Sus scrofa RPS17 (Small ribosomal subunit protein eS17)

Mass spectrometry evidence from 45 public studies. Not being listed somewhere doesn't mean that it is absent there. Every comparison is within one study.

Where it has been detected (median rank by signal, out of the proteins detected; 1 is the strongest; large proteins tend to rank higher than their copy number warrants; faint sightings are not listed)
- pancreas	no. 170 of 6500 (2 studies, 160 to 170)
- monocyte-derived macrophages	no. 49 of 170 (1 study)
- pancreatic ductal organoids	no. 370 of 8300 (1 study)
- IPEC-J2 cells (Sus scrofa with Salmonella enterica)	no. 180 of 2100 (1 study)
- monocyte-derived macrophages (Sus scrofa with Suid alphaherpesvirus 1)	no. 61 of 200 (1 study)
- stomach fundus	no. 220 of 2400 (1 study)
- WSL cells	no. 260 of 3300 (2 studies, 200 to 320)
- monocyte-derived macrophages (Sus scrofa with African swine fever virus)	no. 78 of 270 (1 study)
- liver	no. 350 of 3700 (2 studies, 230 to 470)
- IPEC-J2 cells	no. 280 of 2000 (1 study)
- cecum	no. 400 of 3500 (1 study)
- muscle satellite cells	no. 370 of 2700 (1 study)
- peripheral blood mononuclear cells	no. 420 of 2800 (1 study)
- ileum	no. 460 of 3300 (1 study)
- duodenum	no. 470 of 3500 (1 study)
- articular cartilage	no. 190 of 520 (1 study)
- airway leukocytes	no. 430 of 2400 (1 study)
- adenohypophysis	no. 460 of 2600 (1 study)
- jejunum	no. 550 of 3500 (1 study)
- skeletal muscle	no. 430 of 2100 (3 studies, 400 to 1100)
- left ventricle	no. 720 of 5000 (1 study)
- breast	no. 480 of 2200 (1 study)
- skeletal muscle (upper arm)	no. 430 of 1600 (1 study)
- small intestine submucosa	no. 400 of 1300 (1 study)
- right atrium	no. 780 of 5200 (1 study)
- jejunum (Sus scrofa domesticus with Porcine epidemic diarrhea virus)	no. 400 of 1300 (1 study)
- right ventricle	no. 810 of 5000 (1 study)
- skeletal muscle (thigh)	no. 470 of 1700 (1 study)
- lung	no. 610 of 2800 (2 studies, 65 to 1200)
- left atrium	no. 860 of 5200 (1 study)
- jejunum	no. 460 of 1300 (1 study)
- lung	no. 830 of 4200 (2 studies, 740 to 910)
- vocal fold	no. 520 of 1600 (1 study)
- heart	no. 490 of 1400 (1 study)
- bladder urothelium	no. 300 of 490 (1 study)
- lung lower lobe	no. 770 of 3200 (1 study)
- triceps brachii muscle	no. 440 of 950 (1 study)
- lung upper lobe	no. 820 of 2900 (1 study)
- biceps femoris muscle	no. 470 of 910 (1 study)
- retina	no. 420 of 650 (1 study)
- anterior pituitary cells	no. 1400 of 6400 (1 study)
- distal colon	no. 980 of 3200 (1 study)
- granulosa cells	no. 1100 of 3700 (2 studies, 650 to 1600)
- kidney	no. 1100 of 3300 (1 study)
- heart left ventricle	no. 930 of 2400 (2 studies, 830 to 1000)
- pituitary gland	no. 1500 of 6400 (1 study)
- endometrium	no. 1400 of 5100 (1 study)
- stomach pylorus	no. 1100 of 3000 (1 study)
- heart	no. 920 of 2000 (2 studies, 680 to 1200)
- liver	no. 830 of 1500 (1 study)
- cerebral cortex	no. 1600 of 4600 (1 study)
- caudate nucleus	no. 1900 of 5100 (1 study)
- artery	no. 1300 of 2100 (1 study)
- proximal colon	no. 1900 of 3500 (1 study)
- longissimus dorsi muscle	no. 2300 of 5100 (1 study)

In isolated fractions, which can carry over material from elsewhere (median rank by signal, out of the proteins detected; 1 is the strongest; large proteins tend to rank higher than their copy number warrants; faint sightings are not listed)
- liver, microsomes	no. 160 of 1600 (1 study)
- liver, microsomes	no. 250 of 1800 (1 study)
- small intestine, extracellular matrix	no. 180 of 700 (1 study)
- breast, decellularized extracellular matrix	no. 360 of 1300 (1 study)

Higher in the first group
- liver microsomes of Göttingen minipigs; postnatal day 7 vs adult: 1.6-fold (n=4)
- liver microsomes of Göttingen minipigs; postnatal day 3 vs adult: 2.3-fold (n=4)
- liver microsomes of Göttingen minipigs; postnatal day 1 vs adult: 1.9-fold (n=4)
- liver microsomes of Göttingen minipigs; gestational day 108 vs adult: 1.7-fold (n=4)
- skeletal muscle of domestic pigs; DMD exon 52 deletion vs wild type, 4 months old: 1.8-fold (n=4)

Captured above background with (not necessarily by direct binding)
- GFP-trap pull-downs from wild boar lung WSL cells stably expressing GFP or CP204L-GFP; CP204L-GFP pull-down vs GFP alone, both mock-infected: 2.3-fold (n=3)
- anti-GFP pull-downs from porcine WSL lung-derived cells expressing VPS39-GFP vs anti-GFP pull-downs from porcine WSL lung-derived cells expressing GFP; VPS39-GFP pull-down vs GFP alone, uninfected: 6.8-fold (n=3)